## Enoyl-CoA hydratase (NCU06448), Neurospora crassa

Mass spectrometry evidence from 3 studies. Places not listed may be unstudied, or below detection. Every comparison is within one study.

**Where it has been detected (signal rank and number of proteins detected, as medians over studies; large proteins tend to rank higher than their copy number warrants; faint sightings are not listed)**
  mycelium — rank 500 of 3600 (1 study)
  conidia — rank 660 of 3600 (1 study)
  cultured cells — rank 720 of 3200 (2 studies, 400 to 1000)